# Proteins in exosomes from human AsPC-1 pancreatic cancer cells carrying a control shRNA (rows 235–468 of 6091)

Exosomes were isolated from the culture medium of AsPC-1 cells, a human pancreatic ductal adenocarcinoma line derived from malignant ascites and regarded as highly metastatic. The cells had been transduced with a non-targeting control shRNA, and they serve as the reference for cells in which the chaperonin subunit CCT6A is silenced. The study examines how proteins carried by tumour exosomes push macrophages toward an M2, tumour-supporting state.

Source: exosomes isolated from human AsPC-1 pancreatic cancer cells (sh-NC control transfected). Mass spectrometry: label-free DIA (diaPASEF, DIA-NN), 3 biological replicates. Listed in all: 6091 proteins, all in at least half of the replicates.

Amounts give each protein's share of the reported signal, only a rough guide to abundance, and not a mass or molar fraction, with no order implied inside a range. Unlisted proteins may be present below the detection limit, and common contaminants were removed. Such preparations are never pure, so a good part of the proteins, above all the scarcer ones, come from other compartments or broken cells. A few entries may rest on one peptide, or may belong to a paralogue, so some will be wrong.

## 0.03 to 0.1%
- AARS1 (Alanine--tRNA ligase, cytoplasmic) [P49588]
- ABCE1 (ATP-binding cassette sub-family E member 1) [P61221]
- ACAA1 (3-ketoacyl-CoA thiolase, peroxisomal) [P09110]
- ACAN (Aggrecan core protein) [P16112]
- ACTN4 (Alpha-actinin-4) [O43707]
- AHNAK (Neuroblast differentiation-associated protein AHNAK) [Q09666]
- ANK2 (Ankyrin-2) [Q01484]
- ANP32B (Acidic leucine-rich nuclear phosphoprotein 32 family member B) [Q92688]
- ANP32E (Acidic leucine-rich nuclear phosphoprotein 32 family member E) [Q9BTT0]
- ANXA7 (Annexin A7) [P20073]
- AOC3 (Amine oxidase [copper-containing] 3) [Q16853]
- APEX1 (DNA repair nuclease/redox regulator APEX1) [P27695]
- APRT (Adenine phosphoribosyltransferase) [P07741]
- ARF6 (ADP-ribosylation factor 6) [P62330]
- ARHGDIA (Rho GDP-dissociation inhibitor 1) [P52565]
- ARHGDIB (Rho GDP-dissociation inhibitor 2) [P52566]
- ARPC1B (Actin-related protein 2/3 complex subunit 1B) [O15143]
- ARPC2 (Actin-related protein 2/3 complex subunit 2) [O15144]
- ARPC3 (Actin-related protein 2/3 complex subunit 3) [O15145]
- ARPC5 (Actin-related protein 2/3 complex subunit 5) [O15511]
- ASNS (Asparagine synthetase [glutamine-hydrolyzing]) [P08243]
- ATP1B3 (Sodium/potassium-transporting ATPase subunit beta-3) [P54709]
- ATP5F1B (ATP synthase F(1) complex subunit beta, mitochondrial) [P06576]
- AZU1 (Azurocidin) [P20160]
- BANF1 (Barrier-to-autointegration factor) [O75531]
- BASP1 (Brain acid soluble protein 1) [P80723]
- C4A (Complement C4-A) [P0C0L4]
- C4B (Complement C4-B) [P0C0L5]
- C4BPA (C4b-binding protein alpha chain) [P04003]
- CAPG (Macrophage-capping protein) [P40121]
- CAPZB (F-actin-capping protein subunit beta) [P47756]
- CCT4 (T-complex protein 1 subunit delta) [P50991]
- CCT5 (T-complex protein 1 subunit epsilon) [P48643]
- CCT7 (T-complex protein 1 subunit eta) [Q99832]
- CCT8 (T-complex protein 1 subunit theta) [P50990]
- CD63 (CD63 antigen) [P08962]
- CD81 (CD81 antigen) [P60033]
- CHMP2A (Charged multivesicular body protein 2a) [O43633]
- CHMP3 (Charged multivesicular body protein 3) [Q9Y3E7]
- CLIC4 (Chloride intracellular channel protein 4) [Q9Y696]
- CLTA (Clathrin light chain A) [P09496]
- CLTB (Clathrin light chain B) [P09497]
- COPB2 (Coatomer subunit beta') [P35606]
- CSK (Tyrosine-protein kinase CSK) [P41240]
- CSTB (Cystatin-B) [P04080]
- CTSD (Cathepsin D) [P07339]
- CXCL10 (C-X-C motif chemokine 10) [P02778]
- DARS1 (Aspartate--tRNA ligase, cytoplasmic) [P14868]
- DBI (Acyl-CoA-binding protein) [P07108]
- DDX39A (ATP-dependent RNA helicase DDX39A) [O00148]
- DDX3X (ATP-dependent RNA helicase DDX3X) [O00571]
- DDX5 (Probable ATP-dependent RNA helicase DDX5) [P17844]
- DHX15 (ATP-dependent RNA helicase DHX15) [O43143]
- DNAJA1 (DnaJ homolog subfamily A member 1) [P31689]
- DNM2 (Dynamin-2) [P50570]
- DPYSL2 (Dihydropyrimidinase-related protein 2) [Q16555]
- DSTN (Destrin) [P60981]
- DYNLL1 (Dynein light chain 1, cytoplasmic) [P63167]
- EEF1D (Elongation factor 1-delta) [P29692]
- EEF1G (Elongation factor 1-gamma) [P26641]
- EHD3 (EH domain-containing protein 3) [Q9NZN3]
- EHD4 (EH domain-containing protein 4) [Q9H223]
- EIF2S3 (Eukaryotic translation initiation factor 2 subunit 3) [P41091]
- EIF3B (Eukaryotic translation initiation factor 3 subunit B) [P55884]
- EIF3CL (Eukaryotic translation initiation factor 3 subunit C-like protein) [B5ME19]
- EIF3D (Eukaryotic translation initiation factor 3 subunit D) [O15371]
- EIF3F (Eukaryotic translation initiation factor 3 subunit F) [O00303]
- EIF3I (Eukaryotic translation initiation factor 3 subunit I) [Q13347]
- EIF4A3 (Eukaryotic initiation factor 4A-III) [P38919]
- EIF5A (Eukaryotic translation initiation factor 5A-1) [P63241]
- ENO3 (Beta-enolase) [P13929]
- EPRS1 (Bifunctional glutamate/proline--tRNA ligase) [P07814]
- EZR (Ezrin) [P15311]
- FAU (Ubiquitin-like FUBI-ribosomal protein eS30 fusion protein) [P62861]
- FBL (rRNA 2'-O-methyltransferase fibrillarin) [P22087]
- FCGBP (IgGFc-binding protein) [Q9Y6R7]
- FLNA (Filamin-A) [P21333]
- GALK1 (Galactokinase) [P51570]
- GARS1 (Glycine--tRNA ligase) [P41250]
- GDI2 (Rab GDP dissociation inhibitor beta) [P50395]
- GLO1 (Lactoylglutathione lyase) [Q04760]
- GPC4 (Glypican-4) [O75487]
- GPX3 (Glutathione peroxidase 3) [P22352]
- GSTP1 (Glutathione S-transferase P) [P09211]
- GTPBP4 (GTP-binding protein 4) [Q9BZE4]
- H2AC21 (Histone H2A type 2-B) [Q8IUE6]
- H2AZ1 (Histone H2A.Z) [P0C0S5]
- HLA-A (HLA class I histocompatibility antigen, A alpha chain) [P04439]
- HMGB2 (High mobility group protein B2) [P26583]
- HNRNPA3 (Heterogeneous nuclear ribonucleoprotein A3) [P51991]
- HNRNPF (Heterogeneous nuclear ribonucleoprotein F) [P52597]
- HNRNPL (Heterogeneous nuclear ribonucleoprotein L) [P14866]
- HP1BP3 (Heterochromatin protein 1-binding protein 3) [Q5SSJ5]
- HSP90AB2P (Putative heat shock protein HSP 90-beta 2) [Q58FF8]
- HSP90AB4P (Putative heat shock protein HSP 90-beta 4) [Q58FF6]
- HSP90B1 (Endoplasmin) [P14625]
- HSPA1A (Heat shock 70 kDa protein 1A) [P0DMV8]
- HSPA5 (Endoplasmic reticulum chaperone BiP) [P11021]
- HSPB1 (Heat shock protein beta-1) [P04792]
- IGFBP1 (Insulin-like growth factor-binding protein 1) [P08833]
- IL4I1 (L-amino-acid oxidase) [Q96RQ9]
- IQGAP1 (Ras GTPase-activating-like protein IQGAP1) [P46940]
- IRF5 (Interferon regulatory factor 5) [Q13568]
- ITGA4 (Integrin alpha-4) [P13612]
- ITGA5 (Integrin alpha-5) [P08648]
- JCHAIN (Immunoglobulin J chain) [P01591]
- KHDRBS1 (KH domain-containing, RNA-binding, signal transduction-associated protein 1) [Q07666]
- KPNB1 (Importin subunit beta-1) [Q14974]
- LAPTM5 (Lysosomal-associated transmembrane protein 5) [Q13571]
- LASP1 (LIM and SH3 domain protein 1) [Q14847]
- LBP (Lipopolysaccharide-binding protein) [P18428]
- LDHB (L-lactate dehydrogenase B chain) [P07195]
- LGALS3 (Galectin-3) [P17931]
- LGALS9 (Galectin-9) [O00182]
- LUC7L2 (Putative RNA-binding protein Luc7-like 2) [Q9Y383]
- MCM2 (DNA replication licensing factor MCM2) [P49736]
- MDH1 (Malate dehydrogenase, cytoplasmic) [P40925]
- MDH2 (Malate dehydrogenase, mitochondrial) [P40926]
- MRTFA (Myocardin-related transcription factor A) [Q969V6]
- MRTO4 (mRNA turnover protein 4 homolog) [Q9UKD2]
- MUC5B (Mucin-5B) [Q9HC84]
- MVP (Major vault protein) [Q14764]
- MYH9 (Myosin-9) [P35579]
- MYL12B (Myosin regulatory light chain 12B) [O14950]
- NACA (Nascent polypeptide-associated complex subunit alpha, muscle-specific form) [E9PAV3]
- NAP1L1 (Nucleosome assembly protein 1-like 1) [P55209]
- NARS1 (Asparagine--tRNA ligase, cytoplasmic) [O43776]
- NME1 (Nucleoside diphosphate kinase A) [P15531]
- NMT1 (Glycylpeptide N-tetradecanoyltransferase 1) [P30419]
- NONO (Non-POU domain-containing octamer-binding protein) [Q15233]
- NPM1 (Nucleophosmin) [P06748]
- NRAS (GTPase NRas) [P01111]
- NRP1 (Neuropilin-1) [O14786]
- P4HB (Protein disulfide-isomerase) [P07237]
- PABPC4 (Polyadenylate-binding protein 4) [Q13310]
- PACSIN2 (Protein kinase C and casein kinase substrate in neurons protein 2) [Q9UNF0]
- PAFAH1B2 (Platelet-activating factor acetylhydrolase IB subunit alpha2) [P68402]
- PARP1 (Poly [ADP-ribose] polymerase 1) [P09874]
- PDCD6 (Programmed cell death protein 6) [O75340]
- PDIA3 (Protein disulfide-isomerase A3) [P30101]
- PECAM1 (Platelet endothelial cell adhesion molecule) [P16284]
- PGAM1 (Phosphoglycerate mutase 1) [P18669]
- PGD (6-phosphogluconate dehydrogenase, decarboxylating) [P52209]
- PIGR (Polymeric immunoglobulin receptor) [P01833]
- PLD3 (5'-3' exonuclease PLD3) [Q8IV08]
- PLEK (Pleckstrin) [P08567]
- PON1 (Serum paraoxonase/arylesterase 1) [P27169]
- PPP1CA (Serine/threonine-protein phosphatase PP1-alpha catalytic subunit) [P62136]
- PPP1CB (Serine/threonine-protein phosphatase PP1-beta catalytic subunit) [P62140]
- PPP2CB (Serine/threonine-protein phosphatase 2A catalytic subunit beta isoform) [P62714]
- PPP2R1A (Serine/threonine-protein phosphatase 2A 65 kDa regulatory subunit A alpha isoform) [P30153]
- PPT1 (Palmitoyl-protein thioesterase 1) [P50897]
- PRDX6 (Peroxiredoxin-6) [P30041]
- PRKAR1A (cAMP-dependent protein kinase type I-alpha regulatory subunit) [P10644]
- PRMT1 (Protein arginine N-methyltransferase 1) [Q99873]
- PRPF40A (Pre-mRNA-processing factor 40 homolog A) [O75400]
- PSAP (Prosaposin) [P07602]
- PSMC1 (26S proteasome regulatory subunit 4) [P62191]
- PSMC2 (26S proteasome regulatory subunit 7) [P35998]
- PSMC3 (26S proteasome regulatory subunit 6A) [P17980]
- PSMC5 (26S proteasome regulatory subunit 8) [P62195]
- PSMD14 (26S proteasome non-ATPase regulatory subunit 14) [O00487]
- PUS7L (Pseudouridylate synthase PUS7L) [Q9H0K6]
- RAB14 (Ras-related protein Rab-14) [P61106]
- RAB1B (Ras-related protein Rab-1B) [Q9H0U4]
- RAB31 (Ras-related protein Rab-31) [Q13636]
- RAB5C (Ras-related protein Rab-5C) [P51148]
- RAD23B (UV excision repair protein RAD23 homolog B) [P54727]
- RAP2B (Ras-related protein Rap-2b) [P61225]
- RBM39 (RNA-binding protein 39) [Q14498]
- RCC2 (Protein RCC2) [Q9P258]
- RP2 (Protein XRP2) [O75695]
- RPL10A (Large ribosomal subunit protein uL1) [P62906]
- RPL12 (Large ribosomal subunit protein uL11) [P30050]
- RPL13A (Large ribosomal subunit protein uL13) [P40429]
- RPL19 (Large ribosomal subunit protein eL19) [P84098]
- RPL22L1 (Ribosomal protein eL22-like) [Q6P5R6]
- RPL23 (Large ribosomal subunit protein uL14) [P62829]
- RPL29 (Large ribosomal subunit protein eL29) [P47914]
- RPL31 (Large ribosomal subunit protein eL31) [P62899]
- RPL37A (Large ribosomal subunit protein eL43) [P61513]
- RPL6 (Large ribosomal subunit protein eL6) [Q02878]
- RPL7 (Large ribosomal subunit protein uL30) [P18124]
- RPS12 (Small ribosomal subunit protein eS12) [P25398]
- RPS27 (Small ribosomal subunit protein eS27) [P42677]
- RPS5 (Small ribosomal subunit protein uS7) [P46782]
- RTCB (RNA-splicing ligase RtcB homolog) [Q9Y3I0]
- RUVBL1 (RuvB-like 1) [Q9Y265]
- RUVBL2 (RuvB-like 2) [Q9Y230]
- SAR1A (Small COPII coat GTPase SAR1A) [Q9NR31]
- SF3B2 (Splicing factor 3B subunit 2) [Q13435]
- SFPQ (Splicing factor, proline- and glutamine-rich) [P23246]
- SLC16A3 (Monocarboxylate transporter 4) [O15427]
- SLC3A2 (Amino acid transporter heavy chain SLC3A2) [P08195]
- SND1 (Staphylococcal nuclease domain-containing protein 1) [Q7KZF4]
- SNRPD2 (Small nuclear ribonucleoprotein Sm D2) [P62316]
- SNRPE (Small nuclear ribonucleoprotein E) [P62304]
- SNU13 (NHP2-like protein 1) [P55769]
- SNX2 (Sorting nexin-2) [O60749]
- SOD2 (Superoxide dismutase [Mn], mitochondrial) [P04179]
- SRGN (Serglycin) [P10124]
- SRI (Sorcin) [P30626]
- SRP14 (Signal recognition particle 14 kDa protein) [P37108]
- SSRP1 (FACT complex subunit SSRP1) [Q08945]
- STIP1 (Stress-induced-phosphoprotein 1) [P31948]
- STOM (Stomatin) [P27105]
- SYNCRIP (Heterogeneous nuclear ribonucleoprotein Q) [O60506]
- TAGLN2 (Transgelin-2) [P37802]
- THBD (Thrombomodulin) [P07204]
- THRAP3 (Thyroid hormone receptor-associated protein 3) [Q9Y2W1]
- TIMP1 (Metalloproteinase inhibitor 1) [P01033]
- TKT (Transketolase) [P29401]
- TMED10 (Transmembrane emp24 domain-containing protein 10) [P49755]
- TOMM34 (Mitochondrial import receptor subunit TOM34) [Q15785]
- TOP1 (DNA topoisomerase 1) [P11387]
- TPM1 (Tropomyosin alpha-1 chain) [P09493]
- TPM3 (Tropomyosin 3) [A0A087WWU8]
- TRA2B (Transformer-2 protein homolog beta) [P62995]
- TRAP1 (Heat shock protein 75 kDa, mitochondrial) [Q12931]
- TSG101 (Tumor susceptibility gene 101 protein) [Q99816]
- TUBB6 (Tubulin beta-6 chain) [Q9BUF5]
- UBA1 (Ubiquitin-like modifier-activating enzyme 1) [P22314]
- VARS1 (Valine--tRNA ligase) [P26640]
- VASP (Vasodilator-stimulated phosphoprotein) [P50552]
- VCP (Transitional endoplasmic reticulum ATPase) [P55072]
- VIM (Vimentin) [P08670]
- VPS29 (Vacuolar protein sorting-associated protein 29) [Q9UBQ0]
- VPS37B (Vacuolar protein sorting-associated protein 37B) [Q9H9H4]
- VTA1 (Vacuolar protein sorting-associated protein VTA1 homolog) [Q9NP79]
- WARS1 (Tryptophan--tRNA ligase, cytoplasmic) [P23381]
- WDR1 (WD repeat-containing protein 1) [O75083]
- YBX1 (Y-box-binding protein 1) [P67809]
- YWHAH (14-3-3 protein eta) [Q04917]
- ZC2HC1A (Zinc finger C2HC-type containing 1A) [H0YAP0]